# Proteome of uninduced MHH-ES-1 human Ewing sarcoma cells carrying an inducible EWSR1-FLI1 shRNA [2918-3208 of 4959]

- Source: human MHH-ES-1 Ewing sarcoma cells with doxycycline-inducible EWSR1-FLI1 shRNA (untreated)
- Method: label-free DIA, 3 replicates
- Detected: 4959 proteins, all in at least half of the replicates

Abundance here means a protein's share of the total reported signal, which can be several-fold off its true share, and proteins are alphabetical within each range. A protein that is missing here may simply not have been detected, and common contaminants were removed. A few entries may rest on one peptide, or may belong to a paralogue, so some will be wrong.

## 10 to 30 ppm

| gene name | name |
| --- | --- |
| AACS | Acetoacetyl-CoA synthetase |
| AAR2 | Protein AAR2 homolog |
| AATF | Protein AATF |
| ABI1 | Abl interactor 1 |
| ABLIM1 | Actin-binding LIM protein 1 |
| ACAA1 | 3-ketoacyl-CoA thiolase, peroxisomal |
| ACADSB | Short/branched chain specific acyl-CoA dehydrogenase, mitochondrial |
| ADISSP | Adipose-secreted signaling protein |
| AGFG1 | Arf-GAP domain and FG repeat-containing protein 1 |
| AK6 | Adenylate kinase isoenzyme 6 |
| AKAP13 | A-kinase anchor protein 13 |
| AKR1B1 | Aldo-keto reductase family 1 member B1 |
| ALDH5A1 | Succinate-semialdehyde dehydrogenase, mitochondrial |
| ALG1 | Chitobiosyldiphosphodolichol beta-mannosyltransferase |
| ANAPC1 | Anaphase-promoting complex subunit 1 |
| ANO6 | Anoctamin-6 |
| ANXA4 | Annexin A4 |
| APEH | Acylamino-acid-releasing enzyme |
| APP | Amyloid-beta precursor protein |
| ARFGEF1 | Brefeldin A-inhibited guanine nucleotide-exchange protein 1 |
| ARHGAP30 | Rho GTPase-activating protein 30 |
| ARHGEF18 | Rho guanine nucleotide exchange factor 18 |
| ARID1B | AT-rich interactive domain-containing protein 1B |
| ARL8A | ADP-ribosylation factor-like protein 8A |
| ARL8B | ADP-ribosylation factor-like protein 8B |
| ARPC1B | Actin-related protein 2/3 complex subunit 1B |
| ATF7IP | Activating transcription factor 7-interacting protein 1 |
| ATG16L1 | Autophagy-related protein 16-1 |
| ATP2C1 | Calcium-transporting ATPase type 2C member 1 |
| ATP6AP2 | Renin receptor |
| ATP6V0A2 | V-type proton ATPase 116 kDa subunit a 2 |
| ATPAF1 | ATP synthase mitochondrial F1 complex assembly factor 1 |
| ATRX | Transcriptional regulator ATRX |
| BABAM1 | BRISC and BRCA1-A complex member 1 |
| BACC1 | BPTF-associated chromatin complex component 1 |
| BCAR1 | Breast cancer anti-estrogen resistance protein 1 |
| BLM | RecQ-like DNA helicase BLM |
| BPNT2 | Golgi-resident adenosine 3',5'-bisphosphate 3'-phosphatase |
| BRAT1 | Integrator complex assembly factor BRAT1 |
| BRD2 | Bromodomain-containing protein 2 |
| CARMIL1 | F-actin-uncapping protein LRRC16A |
| CBX8 | Chromobox protein homolog 8 |
| CCDC12 | Coiled-coil domain-containing protein 12 |
| CCDC158 | Coiled-coil domain-containing protein 158 |
| CCDC43 | Coiled-coil domain-containing protein 43 |
| CCN1 | CCN family member 1 |
| CCNT1 | Cyclin-T1 |
| CD163L1 | Scavenger receptor cysteine-rich type 1 protein M160 |
| CD46 | Membrane cofactor protein |
| CD59 | CD59 glycoprotein |
| CDC42BPA | Serine/threonine-protein kinase MRCK alpha |
| CDH1 | Cadherin-1 |
| CDH13 | Cadherin-13 |
| CENPV | Centromere protein V |
| CEP250 | Centrosome-associated protein CEP250 |
| CEP350 | Centrosome-associated protein 350 |
| CFAP20 | Cilia- and flagella-associated protein 20 |
| CHMP1A | Charged multivesicular body protein 1a |
| CHMP6 | Charged multivesicular body protein 6 |
| CHMP7 | Charged multivesicular body protein 7 |
| CHP1 | Calcineurin B homologous protein 1 |
| CIAO1 | Probable cytosolic iron-sulfur protein assembly protein CIAO1 |
| CLU | Clusterin |
| CMAS | N-acylneuraminate cytidylyltransferase |
| CNOT10 | CCR4-NOT transcription complex subunit 10 |
| CNOT7 | CCR4-NOT transcription complex subunit 7 |
| COG4 | Conserved oligomeric Golgi complex subunit 4 |
| COG5 | Conserved oligomeric Golgi complex subunit 5 |
| COX5A | Cytochrome c oxidase subunit 5A, mitochondrial |
| CPOX | Oxygen-dependent coproporphyrinogen-III oxidase, mitochondrial |
| CUSTOS | Protein CUSTOS |
| CWC15 | Spliceosome-associated protein CWC15 homolog |
| DCAF7 | DDB1- and CUL4-associated factor 7 |
| DCUN1D1 | DCN1-like protein 1 |
| DDX49 | Probable ATP-dependent RNA helicase DDX49 |
| DDX51 | ATP-dependent RNA helicase DDX51 |
| DERA | Deoxyribose-phosphate aldolase |
| DHFR | Dihydrofolate reductase |
| DHPS | Deoxyhypusine synthase |
| DIS3L2 | DIS3-like exonuclease 2 |
| DMBT1 | Scavenger receptor cysteine-rich domain-containing protein DMBT1 |
| DRG2 | Developmentally-regulated GTP-binding protein 2 |
| EBP | 3-beta-hydroxysteroid-Delta(8),Delta(7)-isomerase |
| ECI1 | Enoyl-CoA delta isomerase 1, mitochondrial |
| EED | Polycomb protein EED |
| EFL1 | Elongation factor-like GTPase 1 |
| ELP4 | Elongator complex protein 4 |
| EPHB1 | Ephrin type-B receptor 1 |
| ERGIC1 | Endoplasmic reticulum-Golgi intermediate compartment protein 1 |
| ERGIC3 | Endoplasmic reticulum-Golgi intermediate compartment protein 3 |
| ESCO2 | N-acetyltransferase ESCO2 |
| EXOC6B | Exocyst complex component 6B |
| EXOC8 | Exocyst complex component 8 |
| EYA3 | Protein phosphatase EYA3 |
| FAHD1 | Oxaloacetate tautomerase FAHD1, mitochondrial |
| FAM171A2 | Protein FAM171A2 |
| FAM50A | Protein FAM50A |
| FBXL18 | F-box/LRR-repeat protein 18 |
| FHOD1 | FH1/FH2 domain-containing protein 1 |
| FYTTD1 | UAP56-interacting factor |
| GADD45GIP1 | Large ribosomal subunit protein mL64 |
| GATAD2A | Transcriptional repressor p66-alpha |
| GCC2 | GRIP and coiled-coil domain-containing protein 2 |
| GDPD5 | Glycerophosphodiester phosphodiesterase domain-containing protein 5 |
| GHITM | Growth hormone-inducible transmembrane protein |
| GLA | Alpha-galactosidase A |
| GMPPA | Mannose-1-phosphate guanylyltransferase regulatory subunit alpha |
| GPX7 | Glutathione peroxidase 7 |
| GSK3A | Glycogen synthase kinase-3 alpha |
| GSK3B | Glycogen synthase kinase-3 beta |
| GTF2F2 | General transcription factor IIF subunit 2 |
| GTF3C3 | General transcription factor 3C polypeptide 3 |
| H6PD | GDH/6PGL endoplasmic bifunctional protein |
| HDHD2 | Haloacid dehalogenase-like hydrolase domain-containing protein 2 |
| HEATR3 | HEAT repeat-containing protein 3 |
| HEXB | Beta-hexosaminidase subunit beta |
| HNMT | Histamine N-methyltransferase |
| HOOK1 | Protein Hook homolog 1 |
| HS2ST1 | Heparan sulfate 2-O-sulfotransferase 1 |
| IBA57 | Iron-sulfur cluster assembly factor IBA57, mitochondrial |
| IFIT1 | Antiviral innate immune response effector IFIT1 |
| IGBP1 | Immunoglobulin-binding protein 1 |
| IMP3 | U3 small nucleolar ribonucleoprotein protein IMP3 |
| INCENP | Inner centromere protein |
| INTS13 | Integrator complex subunit 13 |
| IPO8 | Importin-8 |
| IRF2BP1 | Interferon regulatory factor 2-binding protein 1 |
| IRF2BPL | Probable E3 ubiquitin-protein ligase IRF2BPL |
| IRGQ | Immunity-related GTPase family Q protein |
| ITGA5 | Integrin alpha-5 |
| ITGAV | Integrin alpha-V |
| ITGB5 | Integrin beta-5 |
| ITPK1 | Inositol-tetrakisphosphate 1-kinase |
| IWS1 | Protein IWS1 homolog |
| KIAA2013 | Uncharacterized protein KIAA2013 |
| LAMP1 | Lysosome-associated membrane glycoprotein 1 |
| LARP4B | La-related protein 4B |
| LARS2 | Leucine--tRNA ligase, mitochondrial |
| LDHAL6A | L-lactate dehydrogenase A-like 6A |
| LIG3 | DNA ligase 3 |
| LONP2 | Lon protease homolog 2, peroxisomal |
| LRWD1 | Leucine-rich repeat and WD repeat-containing protein 1 |
| LYPLAL1 | Lysophospholipase-like protein 1 |
| MAGED1 | Melanoma-associated antigen D1 |
| MALSU1 | Mitochondrial assembly of ribosomal large subunit protein 1 |
| MAN1A2 | Mannosyl-oligosaccharide 1,2-alpha-mannosidase IB |
| MANF | Mesencephalic astrocyte-derived neurotrophic factor |
| MAP3K21 | Mitogen-activated protein kinase kinase kinase 21 |
| MAPK8IP3 | C-Jun-amino-terminal kinase-interacting protein 3 |
| MARCHF5 | E3 ubiquitin-protein ligase MARCHF5 |
| MARK2 | Serine/threonine-protein kinase MARK2 |
| MCAM | Cell surface glycoprotein MUC18 |
| MCAT | Malonyl-CoA-acyl carrier protein transacylase, mitochondrial |
| MED23 | Mediator of RNA polymerase II transcription subunit 23 |
| METTL1 | tRNA (guanine-N(7)-)-methyltransferase |
| METTL3 | N(6)-adenosine-methyltransferase catalytic subunit METTL3 |
| MFAP1 | Microfibrillar-associated protein 1 |
| MOB4 | MOB-like protein phocein |
| MON2 | Protein MON2 homolog |
| MORC3 | MORC family CW-type zinc finger protein 3 |
| MRM3 | rRNA methyltransferase 3, mitochondrial |
| MRPL41 | Large ribosomal subunit protein mL41 |
| MRPL48 | Large ribosomal subunit protein mL48 |
| MRPS26 | Small ribosomal subunit protein mS26 |
| MRPS28 | Small ribosomal subunit protein bS1m |
| MSI2 | RNA-binding protein Musashi homolog 2 |
| MT-ATP6 | ATP synthase F(0) complex subunit a |
| MTPN | Myotrophin |
| MVP | Major vault protein |
| NACC1 | Nucleus accumbens-associated protein 1 |
| NAIP | Baculoviral IAP repeat-containing protein 1 |
| NAPG | Gamma-soluble NSF attachment protein |
| NCAPH2 | Condensin-2 complex subunit H2 |
| NCK1 | SH2/SH3 adapter protein NCK1 |
| NCSTN | Nicastrin |
| NDUFA2 | NADH dehydrogenase [ubiquinone] 1 alpha subcomplex subunit 2 |
| NDUFB6 | NADH dehydrogenase [ubiquinone] 1 beta subcomplex subunit 6 |
| NDUFS8 | NADH dehydrogenase [ubiquinone] iron-sulfur protein 8, mitochondrial |
| NECTIN2 | Nectin-2 |
| NEFM | Neurofilament medium polypeptide |
| NELFA | Negative elongation factor A |
| NHERF2 | Na(+)/H(+) exchange regulatory cofactor NHE-RF2 |
| NMD3 | 60S ribosomal export protein NMD3 |
| NOP16 | Nucleolar protein 16 |
| NUFIP2 | FMR1-interacting protein NUFIP2 |
| OGFOD1 | Prolyl 3-hydroxylase OGFOD1 |
| OPTN | Optineurin |
| OXA1L | Mitochondrial inner membrane protein OXA1L |
| OXR1 | Oxidation resistance protein 1 |
| PAIP2 | Polyadenylate-binding protein-interacting protein 2 |
| PALS2 | Protein PALS2 |
| PARP14 | Protein mono-ADP-ribosyltransferase PARP14 |
| PCLAF | PCNA-associated factor |
| PDE12 | 2',5'-phosphodiesterase 12 |
| PDLIM1 | PDZ and LIM domain protein 1 |
| PHKA2 | Phosphorylase b kinase regulatory subunit alpha, liver isoform |
| PI4K2A | Phosphatidylinositol 4-kinase type 2-alpha |
| PIGK | GPI-anchor transamidase |
| PIH1D1 | PIH1 domain-containing protein 1 |
| POLR2G | DNA-directed RNA polymerase II subunit RPB7 |
| PPIE | Peptidyl-prolyl cis-trans isomerase E |
| PPP1R9B | Neurabin-2 |
| PPP2R5E | Serine/threonine-protein phosphatase 2A 56 kDa regulatory subunit epsilon isoform |
| PRTFDC1 | Phosphoribosyltransferase domain-containing protein 1 |
| QDPR | Dihydropteridine reductase |
| QRICH1 | Transcriptional regulator QRICH1 |
| RAB11B | Ras-related protein Rab-11B |
| RAB5A | Ras-related protein Rab-5A |
| RAB8A | Ras-related protein Rab-8A |
| RAP2B | Ras-related protein Rap-2b |
| RB1 | Retinoblastoma-associated protein |
| RCC1L | RCC1-like G exchanging factor-like protein |
| RCL1 | RNA 3'-terminal phosphate cyclase-like protein |
| REEP5 | Receptor expression-enhancing protein 5 |
| REL | Proto-oncogene c-Rel |
| RELCH | RAB11-binding protein RELCH |
| RENBP | N-acylglucosamine 2-epimerase |
| RIGI | Antiviral innate immune response receptor RIG-I |
| RPP38 | Ribonuclease P protein subunit p38 |
| RSRC2 | Arginine/serine-rich coiled-coil protein 2 |
| SCO1 | Protein SCO1 homolog, mitochondrial |
| SCPEP1 | Retinoid-inducible serine carboxypeptidase |
| SDF4 | 45 kDa calcium-binding protein |
| SH3D19 | SH3 domain-containing protein 19 |
| SHOC2 | Leucine-rich repeat protein SHOC-2 |
| SIPA1 | Signal-induced proliferation-associated protein 1 |
| SIRT1 | NAD-dependent protein deacetylase sirtuin-1 |
| SLC1A4 | Neutral amino acid transporter A |
| SLC25A12 | Electrogenic aspartate/glutamate antiporter SLC25A12, mitochondrial |
| SLC30A7 | Zinc transporter 7 |
| SLC38A2 | Sodium-coupled neutral amino acid symporter 2 |
| SMAP2 | Stromal membrane-associated protein 2 |
| SMG8 | Nonsense-mediated mRNA decay factor SMG8 |
| SMN1 | Survival motor neuron protein |
| SMPD1 | Sphingomyelin phosphodiesterase |
| SORL1 | Sortilin-related receptor |
| SP1 | Transcription factor Sp1 |
| SPAG7 | Sperm-associated antigen 7 |
| SRD5A3 | Polyprenal reductase |
| SREK1 | Splicing regulatory glutamine/lysine-rich protein 1 |
| SRPK2 | SRSF protein kinase 2 |
| SRR | Serine racemase |
| STAM | Signal transducing adapter molecule 1 |
| STRIP1 | Striatin-interacting protein 1 |
| SUFU | Suppressor of fused homolog |
| SUMF2 | Inactive C-alpha-formylglycine-generating enzyme 2 |
| SYNJ2BP | Synaptojanin-2-binding protein |
| SYT1 | Synaptotagmin-1 |
| TAF5 | Transcription initiation factor TFIID subunit 5 |
| TAF6 | Transcription initiation factor TFIID subunit 6 |
| TBC1D13 | TBC1 domain family member 13 |
| TBC1D24 | TBC1 domain family member 24 |
| TBC1D4 | TBC1 domain family member 4 |
| TBK1 | Serine/threonine-protein kinase TBK1 |
| TERF2IP | Telomeric repeat-binding factor 2-interacting protein 1 |
| TFB1M | Dimethyladenosine transferase 1, mitochondrial |
| THEM6 | Protein THEM6 |
| TMEM230 | Transmembrane protein 230 |
| TMEM245 | Transmembrane protein 245 |
| TMEM87A | Transmembrane protein 87A |
| TMT1A | Thiol S-methyltransferase TMT1A |
| TMUB1 | Transmembrane and ubiquitin-like domain-containing protein 1 |
| TOM1 | Target of Myb1 membrane trafficking protein |
| TOR1AIP2 | Torsin-1A-interacting protein 2 |
| TP53BP2 | Apoptosis-stimulating of p53 protein 2 |
| TRAPPC4 | Trafficking protein particle complex subunit 4 |
| TRIM56 | E3 ubiquitin-protein ligase TRIM56 |
| TRIP10 | Cdc42-interacting protein 4 |
| TRIR | Telomerase RNA component interacting RNase |
| TRMT2B | tRNA (uracil-5-)-methyltransferase homolog B |
| TUBB4A | Tubulin beta-4A chain |
| TXNDC12 | Thioredoxin domain-containing protein 12 |
| UAP1L1 | UDP-N-acetylhexosamine pyrophosphorylase-like protein 1 |
| UBE2R2 | Ubiquitin-conjugating enzyme E2 R2 |
| UBL5 | Ubiquitin-like protein 5 |
| UBR7 | Putative E3 ubiquitin-protein ligase UBR7 |
| UCK2 | Uridine-cytidine kinase 2 |
| UFSP2 | Ufm1-specific protease 2 |
| UPF2 | Regulator of nonsense transcripts 2 |
| UTP6 | U3 small nucleolar RNA-associated protein 6 homolog |
| VPS18 | Vacuolar protein sorting-associated protein 18 homolog |
| VPS25 | Vacuolar protein-sorting-associated protein 25 |
| VPS45 | Vacuolar protein sorting-associated protein 45 |
| VPS53 | Vacuolar protein sorting-associated protein 53 homolog |
| WASF2 | Actin-binding protein WASF2 |
| WDR11 | WD repeat-containing protein 11 |
| WDR46 | WD repeat-containing protein 46 |
| WRNIP1 | ATPase WRNIP1 |
| ZC3H4 | Zinc finger CCCH domain-containing protein 4 |
| ZMYND11 | Zinc finger MYND domain-containing protein 11 |
| ZNF444 | Zinc finger protein 444 |